## Gallus gallus MICAL1 (Isoform of Q5F3F3, Uncharacterized protein)

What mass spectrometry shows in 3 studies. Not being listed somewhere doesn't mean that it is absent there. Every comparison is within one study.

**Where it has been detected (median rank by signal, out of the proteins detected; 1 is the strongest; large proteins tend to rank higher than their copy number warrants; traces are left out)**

* bursa of Fabricius (Gallus gallus with Reticuloendotheliosis virus); #2400 of 5600 (1 study)
* liver; #2400 of 5300 (1 study)
* DT40 cells; #3500 of 6100 (1 study)